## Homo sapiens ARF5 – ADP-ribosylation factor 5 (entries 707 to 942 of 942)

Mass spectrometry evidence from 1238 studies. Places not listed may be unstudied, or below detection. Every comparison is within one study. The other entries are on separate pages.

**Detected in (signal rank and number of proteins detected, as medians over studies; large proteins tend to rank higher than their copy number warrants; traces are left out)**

fibroblasts (Homo sapiens with Murine respirovirus); rank 4100 of 7300 (1 study)
HFFF-TERT fibroblasts; rank 4000 of 6900 (2 studies, 2800 to 5100)
HFFF-TERT fibroblasts (Homo sapiens with Vaccinia virus); rank 4000 of 6900 (2 studies, 3000 to 5000)
TIG-3 cells; rank 3900 of 6700 (1 study)
lentoid bodies; rank 4500 of 8700 (1 study)
metastatic pancreatic ductal adenocarcinoma tumor; rank 4100 of 7000 (1 study)
HFFF-TERT fibroblasts (Homo sapiens with human cytomegalovirus); rank 3800 of 5800 (1 study)
MRC-5 cells (Homo sapiens with Simian adenovirus Y25 with Severe acute respiratory syndrome coronavirus 2); rank 3900 of 5900 (1 study)
osteosarcoma cells; rank 4300 of 7100 (1 study)
HEL92.1.7 cells; rank 4000 of 5800 (1 study)
giant cell tumor of bone cells; rank 4400 of 7000 (1 study)
renal proximal tubular epithelial cells; rank 4500 of 7500 (1 study)
MD55A3 cells; rank 4600 of 7700 (1 study)
renal proximal tubular epithelial cells (Homo sapiens with BK polyomavirus); rank 4600 of 7500 (1 study)
K029A cells; rank 4500 of 6600 (1 study)
HFFF2 cells (Homo sapiens with Human betaherpesvirus 5); rank 4600 of 6800 (1 study)
HFFF2 cells; rank 4600 of 6700 (1 study)
HaCaT cells (Homo sapiens with Human alphaherpesvirus 1); rank 4600 of 6600 (1 study)
NCI-H929 cells; rank 5800 of 8500 (1 study)

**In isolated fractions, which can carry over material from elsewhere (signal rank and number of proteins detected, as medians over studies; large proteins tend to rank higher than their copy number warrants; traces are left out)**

HEK293F cells, cytoplasm; rank 120 of 5700 (1 study)
A549 cells, early endosomes (Homo sapiens with Influenza A virus); rank 170 of 7400 (1 study)
BJ fibroblasts, protein aggregates; rank 86 of 1500 (1 study)
16HBE14o- cells, microvesicles; rank 180 of 3800 (1 study)
P493-6 cells, membranes; rank 160 of 2700 (1 study)
IMR-90 cells, soluble fraction; rank 290 of 7100 (1 study)
HUVEC, extracellular vesicles (Homo sapiens with Zika virus); rank 93 of 660 (1 study)
iPSC-derived cardiac fibroblast matrix, decellularized extracellular matrix; rank 290 of 5700 (1 study)
HEK293T cells, REEP5-positive ER membrane vesicles; rank 230 of 3700 (1 study)
A549 cells, late endosomes (Homo sapiens with Influenza A virus); rank 330 of 7200 (1 study)
NB-EBC1 cells, plasma membrane; rank 290 of 5000 (1 study)
HUVEC, extracellular matrix deposit; rank 190 of 1700 (1 study)
16HBE14o- cells, microvesicles (Homo sapiens with Mycobacteroides abscessus); rank 340 of 4500 (1 study)
IMR-5 cells, plasma membrane; rank 340 of 4500 (1 study)
BEL-1 cells, cell surface; rank 250 of 2300 (1 study)
urine, extracellular vesicles; rank 220 of 1700 (3 studies, 180 to 500)
induced pluripotent stem cells, mitochondria-enriched membranes; rank 310 of 3300 (1 study)
HEK293T cells, microsomes; rank 440 of 6400 (1 study)
HEK293T cells, SEC61b-positive ER membrane vesicles; rank 230 of 1700 (1 study)
RS4;11 cells, cell surface; rank 300 of 2600 (1 study)
KOPN-8 cells, cell surface; rank 280 of 2100 (1 study)
BLaER1 cells, chromatin; rank 420 of 4800 (1 study)
EBV B lymphoblastoid cells, cell surface; rank 330 of 2700 (1 study)
DOK cells, migrasomes; rank 300 of 2300 (1 study)
MM.1S cells, cell surface; rank 360 of 2900 (1 study)
NGP cells, plasma membrane; rank 520 of 5500 (1 study)
brain white matter, myelin; rank 480 of 4600 (1 study)
AMO-1 cells, cell surface; rank 420 of 3400 (1 study)
SH-SY5Y cells, plasma membrane; rank 490 of 4600 (1 study)
IMR-90 cells, insoluble fraction; rank 630 of 7300 (1 study)
skin, cellular extract; rank 290 of 1500 (1 study)
naive pluripotent stem cells, chromatin; rank 560 of 5600 (1 study)
BV-173 cells, cell surface; rank 390 of 2500 (1 study)
HEK293F cells, cytosol; rank 420 of 2900 (1 study)
REH cells, cell surface; rank 380 of 2300 (1 study)
Ewing sarcoma xenograft tumors, plasma membrane (Homo sapiens with Mus musculus); rank 350 of 1800 (1 study)
cerebral cortex, synaptoneurosomes; rank 610 of 5400 (1 study)
NBL-S cells, plasma membrane; rank 600 of 4800 (1 study)
brain, extracellular matrix; rank 320 of 1200 (1 study)
SEM cells, cell surface; rank 450 of 2400 (1 study)
HEK293F cells, microsomes; rank 550 of 3500 (1 study)
retina, extracellular vesicles; rank 330 of 1300 (1 study)
HEK293F cells, nucleus; rank 720 of 5100 (1 study)
brain, extracellular vesicles; rank 510 of 2400 (2 studies, 100 to 920)
PANC-1 cells, extracellular vesicles; rank 540 of 2500 (1 study)
middle frontal gyrus, membranes; rank 450 of 1700 (1 study)
SW480 cells, culture medium; rank 790 of 5100 (1 study)
apoptotic bodies, extracellular vesicles; rank 530 of 2200 (1 study)
TOM-1 cells, cell surface; rank 540 of 2300 (1 study)
SHEP21N cells, membranes; rank 660 of 3200 (1 study)
K562 cells, lysosomal insoluble fraction; rank 720 of 3600 (1 study)
L363 cells, cell surface; rank 650 of 3000 (1 study)
neuroblastoma xenograft, plasma membrane; rank 810 of 4300 (1 study)
white matter, extracellular vesicles; rank 740 of 3500 (1 study)
breast adipose tissue, extracellular vesicles; rank 610 of 2300 (1 study)
HUVEC, culture medium; rank 720 of 3100 (1 study)
Jurkat cells, extracellular vesicles; rank 780 of 3600 (1 study)
U2OS cells, mitochondria-enriched membranes; rank 800 of 3900 (1 study)
SK-N-BE(2)-C cells, plasma membrane; rank 920 of 4900 (1 study)
NLF cells, plasma membrane; rank 870 of 4300 (1 study)
ascites, extracellular vesicles; rank 720 of 2900 (1 study)
KE-37 cells, centrosomes; rank 730 of 3000 (1 study)
SUP-B15 cells, cell surface; rank 640 of 2300 (1 study)
MCF10A cells, extracellular vesicles; rank 600 of 2100 (1 study)
HEK293T cells, lysosomes; rank 680 of 2600 (1 study)
Kelly cells, plasma membrane; rank 790 of 3400 (1 study)
vascular smooth muscle cells, extracellular vesicles; rank 850 of 3900 (1 study)
lung, soluble fraction; rank 650 of 2300 (1 study)
BEAS-2B cells, cytoplasm; rank 860 of 3800 (1 study)
angular gyrus, sarkosyl-insoluble fraction; rank 880 of 4000 (1 study)
MDA-MB-231 cells, cytosol; rank 930 of 4200 (1 study)
Expi293F cells, extracellular vesicles; rank 770 of 2900 (1 study)
LS1034 cells, culture medium; rank 1100 of 5700 (1 study)
K562 cells, lysosomes; rank 1000 of 3700 (1 study)
SK-N-AS cells, plasma membrane; rank 1100 of 4400 (1 study)
nasal epithelial cells, mucus; rank 1100 of 4000 (1 study)
angular gyrus, Sarkosyl-soluble fraction; rank 1100 of 4000 (1 study)
pancreatic cancer cell lines, cell surface; rank 1000 of 3600 (1 study)
bronchial epithelial cells, mucus; rank 1100 of 4000 (1 study)
amniotic fluid, extracellular vesicles; rank 1200 of 4100 (2 studies, 980 to 1400)
HEK293 cells, soluble fraction; rank 1200 of 4300 (1 study)
MDA-MB-231 cells, membranes; rank 1300 of 4300 (1 study)
LAPC-4 cells, extracellular vesicles; rank 1500 of 5600 (1 study)
Huh7 cells, cytoplasm; rank 1600 of 5700 (1 study)
glioblastoma cells, mitochondria-associated membranes; rank 2000 of 7500 (1 study)
foreskin fibroblasts, cytoplasm; rank 1800 of 5900 (1 study)
engineered vascular tissue, soluble extract; rank 2200 of 8100 (1 study)

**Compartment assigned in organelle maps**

cytosol; HFFF2 cells, SGBS adipocytes, SGBS preadipocytes

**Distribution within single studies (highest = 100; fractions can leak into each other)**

SK-BR-3 cells 100, HCC70 cells 81, HCC1187 cells 81, MCF7 cells 79, down to BT-549 cells 44
SUM185PE cells 100, MDA-MB-453 cells 71, MDA-MB-468 cells 69, HCC2157 cells 66, down to BT-549 cells 51
cortical neurons 100, induced pluripotent stem cells 29, neural progenitor cells 28
RKO cells 100, induced pluripotent stem cells 61, HT-29 cells 52
BEL-1 cells cell surface 100, KOPN-8 cells cell surface 82, EBV B lymphoblastoid cells cell surface 82, REH cells cell surface 72, down to SUP-B15 cells cell surface 32
NB4 cells 100, OCI-AML3 cells 82, RS4;11 cells 69, HL-60 cells 67, down to HEL92.1.7 cells 17
COR-L24 cells 100, TT cells 91, SU.86.86 cells 34, KYSE-270 cells 20
adipocytes 100, stromal vascular fraction 58, white adipose tissue 50
HCT116 cells 100, HEK293T cells 59, RPE1 cells 53, U2OS cells 47
SNU-387 cells 100, SNU-182 cells 48, HuH-6 cells 45, Hep3B cells 44, down to HLF cells 24
MCF7 cells 100, NCI-H1975 cells 64, NCI-H2030 cells 59, Jurkat cells 53, down to LPS141 cells 22
MIA PaCa-2 cells 100, AsPC-1 cells 81, SW1990 cells 77, HPAC cells 70, down to PANC-1 cells 48
SNU-387 cells 100, SNU-182 cells 48, Huh-6 cells 46, Hep3B cells 45, down to HLF cells 24
CaOV3 cells 100, OVSAHO cells 95, KURAMOCHI cells 86, IGROV1 cells 61, down to ES-2 cells 20
fractions of neural stem cells: cytosol 100, whole 96, nucleus 44
fractions of HEK293T cells: REEP5-positive ER membrane vesicles 100, microsomes 45, whole 32

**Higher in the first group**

human 22Rv1 prostate cancer cells vs human RWPE-1 benign prostate epithelial cells | 22Rv1 prostate cancer cells vs benign RWPE-1 cells, both in MEM | 2.3-fold (n=3)
human A549 cells | PR8 virus with NS1 F103/M106 infection vs mock | 1.6-fold (n=6)
human A673 Ewing sarcoma cells | 3D culture vs 2D adherent culture, control shGFP cells | 1.3-fold (n=3)
primary B cells isolated from human peripheral blood and cultured | EBV infection (4 days) vs uninfected | 1.5-fold (n=3)
primary B cells isolated from human peripheral blood and cultured | EBV infection (7 days) vs uninfected | 1.6-fold (n=3)
primary B cells isolated from human peripheral blood and cultured | EBV infection (14 days) vs uninfected | 1.7-fold (n=3)
primary B cells isolated from human peripheral blood and cultured | EBV infection (28 days) vs uninfected | 1.9-fold (n=3)
large extracellular vesicles isolated from blood plasma of healthy adults | 7 days storage vs immediate processing, citrate tube | 7.4-fold (n=3)
surgically resected breast tissue from patients with triple-negative breast cancer | triple-negative breast tumor vs matched adjacent non-tumor tissue | 1.5-fold (n=9)
cortical neurons differentiated from human induced pluripotent stem cells vs neural progenitor cells differentiated from human induced pluripotent stem cells | neurons vs neural progenitor cells | 2.9-fold (n=6)
embryoid bodies differentiated from human HS980 embryonic stem cells vs human HS980 embryonic stem cells | embryoid body differentiation vs undifferentiated stem cells | 1.5-fold (n=3)
esophageal biopsies from humans | Barrett's esophagus vs normal esophagus | 1.9-fold (n=5)
microdissected parenchymal regions of pancreas from pancreatic ductal adenocarcinoma patients | neoplastic parenchyma vs histologically healthy acinar parenchyma | 2.5-fold (n=9)
patient-derived GNS166 glioma stem cells cultured as adherent neural stem cell cultures | 5 µM FRB44 vs untreated | 1.7-fold (n=4)
patient-derived GNS166 glioma stem cells cultured as adherent neural stem cell cultures | 5 µM FRB56 vs untreated | 1.5-fold (n=4)
human HEK293T cells | chronic heat stress 39 °C for 1 day vs 37 °C, Hsp90β knockout | 2.5-fold (n=3)
human HEK293T cells | chronic heat stress 39 °C for 4 days vs 37 °C, Hsp90β knockout | 4.1-fold (n=3)
human HEK293T cells | MG132 vs DMSO in cysteine-free medium | 2.1-fold (n=4)
human HEK293T cells | MLN4924 vs DMSO in cysteine-free medium | 1.5-fold (n=4)
H9 human embryonic stem cells differentiating into induced neurons by NGN2 induction | day 2 vs day 0 of neuronal differentiation | 1.4-fold (n=2)
H9 human embryonic stem cells differentiating into induced neurons by NGN2 induction | day 4 vs day 0 of neuronal differentiation | 1.4-fold (n=2)
human iPSC-derived NGN2-induced glial-free excitatory neurons (igNeurons) differentiated from iPSCs | day 40 neurons vs undifferentiated iPSCs | 1.5-fold (n=3)
human induced pluripotent stem cells differentiated into keratinocytes in culture | day 17 of differentiation vs day 0 | 2-fold (n=5)
human KOLF2.1J iPSCs differentiated into neurons in culture | day 7 of neuronal differentiation vs undifferentiated iPSCs | 1.7-fold (n=5)
human KOLF2.1J iPSCs differentiated into neurons in culture | day 10 of neuronal differentiation vs undifferentiated iPSCs | 1.6-fold (n=5)
human KOLF2.1J iPSCs differentiated into neurons in culture | day 14 of neuronal differentiation vs undifferentiated iPSCs | 2-fold (n=5)
human KOLF2.1J iPSCs differentiated into neurons in culture | day 21 of neuronal differentiation vs undifferentiated iPSCs | 2-fold (n=5)
human KOLF2.1J iPSCs differentiated into neurons in culture | day 28 of neuronal differentiation vs undifferentiated iPSCs | 2.2-fold (n=5)
human K562 chronic myeloid leukemia cells and their imatinib-resistant derivative ImR | imatinib-resistant ImR vs parental K562, both drug-free | 1.4-fold (n=4)
human LUHMES cells differentiated towards neurons in culture | day 15 of differentiation vs day 0, wild type | 2-fold (n=3)
human MDA-MB-231 triple-negative breast cancer cells | radioresistant vs parental (radiosensitive) | 2.6-fold (n=3)
extracellular vesicles secreted by human MOLM-14 acute myeloid leukemia cells | 100 nM crenolanib vs DMSO control | 1.3-fold (n=3)
CD14+ monocytes purified from human peripheral blood and cultured 4 h in RPMI with 5% FCS | LPS (100 ng/ml, 4 h) vs unstimulated | 11-fold (n=5)
primary human myotubes differentiated in culture from skeletal muscle myoblasts in serum-free medium | IGF1 supplementation vs none, day 5 of differentiation | 1.7-fold (n=4)
primary human myotubes differentiated in culture from skeletal muscle myoblasts in serum-free medium | IGF1 supplementation vs none, day 7 of differentiation | 1.5-fold (n=4)
primary human myotubes differentiated in culture from skeletal muscle myoblasts in serum-free medium | IGF1 supplementation vs none, day 8 of differentiation | 1.8-fold (n=4)
primary human myotubes differentiated in culture from skeletal muscle myoblasts in serum-free medium | IGF1 supplementation vs none, day 9 of differentiation | 1.6-fold (n=4)
primary human myotubes differentiated in culture from skeletal muscle myoblasts in serum-free medium | day 10 vs day 1 of differentiation, with IGF1 | 1.6-fold (n=4)
3D neural stem cell spheroids derived from human SBAD2 iPSCs by neural induction vs human SBAD2 induced pluripotent stem cells | day 21 neural stem cells vs day 0 iPSCs | 1.6-fold (n=5)
human OE33 oesophageal adenocarcinoma cells | radioresistant OE33R vs parental radiosensitive OE33P | 2-fold (n=4)
human RD-ES Ewing sarcoma cells with doxycycline-inducible EWSR1-FLI1 shRNA | doxycycline-induced EWSR1-FLI1 knockdown vs untreated | 1.7-fold (n=3)
human SH-SY5Y neuroblastoma cells | retinoic acid in 3% FBS for 6 days vs undifferentiated | 1.6-fold (n=3)
full-thickness skin biopsies from leg wounds of healthy older adults | 2 days after wounding vs 1 day after wounding | 1.3-fold (n=14)
full-thickness skin biopsies from leg wounds of healthy older adults | 7 days after wounding vs 1 day after wounding | 1.4-fold (n=14)
human SKOV3-IP1 ovarian cancer cells | 500 nM decitabine vs untreated | 1.9-fold (n=3)
sonicate fluid from arthroplasty components removed at revision surgery from people | periprosthetic joint infection vs non-infectious arthroplasty failure | 2.9-fold (n=24)
culture supernatant of human THP-1 cells | TNF plus cycloheximide (24 h) vs before treatment | quantified only in 24 h (n=4)
human naive pluripotent stem cells differentiated in 2D culture toward trophectoderm | 2% DMSO vs N2B27 medium without DMSO | 1.5-fold
chromatin fraction of human U2OS cells | H2O2 (60 min) vs untreated | 1.5-fold (n=4)
tissue-engineered human veins | reconditioning with whole blood vs decellularized | 1.3-fold (n=15)
human WERI-RB1 retinoblastoma cells | etoposide-resistant WERI-ETOR vs parental WERI-RB1 | 1.7-fold (n=5)

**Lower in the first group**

colorectal cancer patient-derived organoid cells expanded in culture | interferon gamma (600 ng/ml, 48 h) vs DMSO vehicle control | 1.4-fold (n=3)
human neocortex-derived neuroepithelial stem cell cultures | 120 days of differentiation vs undifferentiated stem cells | 1.6-fold (n=2)
human HEK293 cells | MRPS31 knockout vs wild type | 3-fold (n=4)
human HEK293 wild-type cells | hypoxia (1% O2, 1 week) vs normoxia (21% O2) | 1.6-fold (n=3)
human HEK293T cells | cPDS vs untreated | 1.9-fold (n=5)
3D spheroids of primary human hepatocytes | serum-free substitute vs fetal bovine serum at seeding, 3 weeks culture | 1.8-fold (n=4)
human HT-1080 fibrosarcoma cells | miR-940 overexpression vs control pre-miR transfection | 4.2-fold (n=4)
human HT-29 colorectal adenocarcinoma cells | 25 µM mitragynine (24 h) vs DMSO vehicle | 1.7-fold (n=5)
human HT-29 colorectal adenocarcinoma cells | 50 µM mitragynine (24 h) vs DMSO vehicle | 1.7-fold (n=5)
human induced pluripotent stem cells differentiated into keratinocytes in culture | passage 0 vs day 17 of differentiation | 1.7-fold (n=5)
human Ff-I01 iPSCs differentiated into hepatocyte-like cells in 2D culture | day 7 of differentiation vs day 0 iPSCs | 1.6-fold (n=3)
liver tissue of patients with metastatic colorectal cancer vs colon tissue of patients with metastatic colorectal cancer | liver metastasis vs normal adjacent colon mucosa | 2.2-fold (n=4)
human LNCaP cells | compound T (48 h) vs DMSO | 1.7-fold (n=3)
human PC3 cells | compound T (48 h) vs DMSO | 1.9-fold (n=3)
membrane protein fraction (Triton X-114 detergent phase) of human SHEP21N neuroblastoma cells | 50 nM IMP1088 for 18 h vs DMSO | 1.7-fold (n=3)
human SH-SY5Y neuroblastoma cells | differentiation for 10 days vs undifferentiated, wild type | 1.6-fold (n=3)
human SK-N-BE2 neuroblastoma cells expressing Cas9 | MPP8 knockout vs non-targeting control | 1.7-fold (n=3)
patient-derived SU-DIPGXIII diffuse midline glioma cells | FB23-2 (8 µM, 24 h) vs DMSO | quantified only in DMSO control (n=3)
in vitro stimulated primary human T cells | chronic vs acute stimulation at day 8 | 1.8-fold (n=3)

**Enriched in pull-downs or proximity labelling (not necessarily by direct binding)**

anti-FLAG pull-downs from human 293 cells transfected with FLAG-AK2 vs anti-FLAG pull-downs from human 293 cells transfected with empty vector | FLAG-AK2 pull-down vs empty vector pull-down, both SDA crosslinked in cells | 2.4-fold (n=3)
BioID streptavidin pull-downs of BirA*-GR from human Flp-In T-REx 293 cells vs streptavidin pull-downs of BirA* control from human Flp-In T-REx 293 cells | BirA*-GR pull-down vs BirA* alone, both with dexamethasone | 42-fold (n=2)
BioID streptavidin pull-downs of BirA*-GR from human Flp-In T-REx 293 cells vs streptavidin pull-downs of BirA* control from human Flp-In T-REx 293 cells | BirA*-GR pull-down vs BirA* alone, both vehicle-treated | 72-fold (n=2)
anti-FLAG pull-downs from human HaCaT keratinocytes expressing FLAG-tagged dengue virus envelope protein | E273T envelope pull-down vs control pull-down | 6.1-fold (n=3)
GFP-Trap pull-downs from human HEK-293 T-REx Flp-In cells | GFP-METTL9 pull-down vs GFP alone | 4.1-fold (n=3)
anti-FLAG pull-downs from human HEK293 cells stably expressing Gαq with doxycycline-inducible FLAG-RhoA | FLAG-RhoA induced with doxycycline vs no doxycycline | 2.4-fold (n=3)
human 293T cells expressing APEX2 alone or APEX2-tagged ER exit site components | APEX2-SEC31A vs APEX2 alone, in TECPR2 mutant cells | quantified only in MUT SEC31A (n=4)
Virotrap particle anti-FLAG pull-downs from human HEK293T cells | PXN full-length pull-down vs eDHFR control | quantified only in PXN full-length (n=3)
Virotrap particle anti-FLAG pull-downs from human HEK293T cells | PXN N-terminal proteoform pull-down vs eDHFR control | quantified only in PXN proteoform (n=3)
streptavidin pull-downs of biotinylated proteins from human HEK293T cells expressing miniTurbo fusions | ZNF746 miniTurbo pull-down (DMSO) vs NLS-miniTurbo control | quantified only in ZNF746 DMSO (n=3)
anti-HA pull-downs from human HEK293T AIFM1 knockout cells | AIFM1-HA pull-down vs mock | quantified only in AIFM1-HA (n=4)
anti-FLAG pull-downs from mitochondria of human HEK293T cells | TOMM22-FLAG pull-down vs empty vector pull-down | 4-fold (n=4)
anti-FLAG pull-downs from human HEK293T cells | NUDT5 Y74F-3xFlag pull-down vs untagged control pull-down | 2.1-fold (n=3, technical repeats)
anti-FLAG pull-downs from human Huh7 cells expressing FLAG-tagged dengue virus envelope protein | wild-type envelope pull-down vs control pull-down | 8-fold (n=3)
acyl-biotin exchange pull-downs from human umbilical vein endothelial cells (HUVEC) | hydroxylamine-treated vs no-hydroxylamine control, oleic acid-treated cells | quantified only in OA +HA (n=2)
StcE E447D mucin pull-downs from human K562 leukemia cell lysate vs human K562 leukemia cell lysate | StcE E447D pull-down vs unenriched lysate | 47-fold (n=3)
anti-FLAG pull-downs from human MDA-MB-231 cells | Flag-UBL3 pull-down vs Flag empty vector | 7.8-fold (n=3)
anti-FLAG pull-downs from human MDA-MB-231 cells | Flag-UBL3 pull-down vs Flag-UBL3 C113/114A mutant pull-down | 4.9-fold (n=3)
streptavidin pull-downs of biotinylated proteins from human MRC-5/hTERT lung fibroblasts expressing TurboID fusions | STAT1-TurboID vs TurboID-GFP, both with IFN-α2 for 20 min | 2.2-fold (n=3)
streptavidin pull-downs from human cells with doxycycline-induced NRAS Q61R expression after 14 days of senescence induction | 673A-Ald probe pull-down vs DMSO no-probe control | quantified only in 673A-Ald probe (n=4)
StcE E447D mucin pull-downs from human OVCAR-3 ovarian cancer cell lysate vs human OVCAR-3 ovarian cancer cell lysate | StcE E447D pull-down vs unenriched lysate | 40-fold (n=3)
streptavidin pull-downs from a human pancreatic cell line (KP4, Suit-2 or h6c7) expressing BirA* constructs | BirA*-KRasG12V pull-down vs BirA* alone, cells on plastic dishes | quantified only in KRas plastic (n=3)
anti-GFP pull-downs from human U2OS cells | GFP-VPS4a pull-down vs GFP control pull-down | 4-fold (n=3)

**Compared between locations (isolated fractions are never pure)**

Homo sapiens A549 cells | late vs early endosomes, infected without amphotericin B | 1.5-fold lower (n=3)
Homo sapiens CD4+ T cells | nucleus vs cytosol, resting cells | 5.5-fold lower (n=3)
Homo sapiens CD4+ T cells | membrane/organelle fraction vs cytosol, resting cells | 2-fold lower (n=3)
cortical brain tissue of healthy adult humans | isolated cerebral vessels vs bulk cortical tissue | 5-fold lower (n=4)
conditioned medium of human DiFi colorectal cancer cells | exomeres vs extracellular vesicle pellet, 2D culture | 10-fold lower (n=3)
conditioned medium of human DiFi colorectal cancer cells | supermeres vs extracellular vesicle pellet, 2D culture | 15-fold lower (n=3)
conditioned medium of human DiFi colorectal cancer cells | supermeres vs extracellular vesicle pellet, 3D culture | quantified only in EV pellet 3D (n=3)
conditioned medium of human DiFi colorectal cancer cells grown in a 3D hollow-fiber bioreactor | non-vesicular fraction vs small EVs | quantified only in Small EVs (n=4)
Homo sapiens | fibroblasts vs iPSCs | 1.6-fold higher (n=3)
Homo sapiens foreskin fibroblasts | nuclear vs cytoplasmic fraction, mock-infected | 2.8-fold lower (n=3)
Homo sapiens HEK293F cells | nuclear fraction vs cytoplasmic fraction | 5.3-fold lower (n=4)
human HEK293T cells expressing cleavable epitope-tagged REEP5 | microsomes vs cell lysate | 1.4-fold higher (n=3)
extracellular vesicles from conditioned medium of human Jurkat cells | 100,000 g pellet vs 10,000 g pellet | 7.6-fold lower (n=3)
Homo sapiens | KURAMOCHI vs NIHOVCAR3 cells | 2.1-fold higher (n=6)
Homo sapiens | monocytes vs CD8+ T cells | 1.7-fold higher (n=4)
human neural stem cells | nucleus vs whole cell input | 2.1-fold lower (n=4)
human neural stem cells | nucleus vs cytosol | 2.2-fold lower (n=4)
Homo sapiens | RKO cells vs iPSCs | 1.6-fold higher (n=3)
Homo sapiens | SCC-25 cells vs HSC-6 cells | 1.9-fold higher (n=3)
Homo sapiens white matter | purified myelin vs white matter homogenate | 2.1-fold lower (n=2)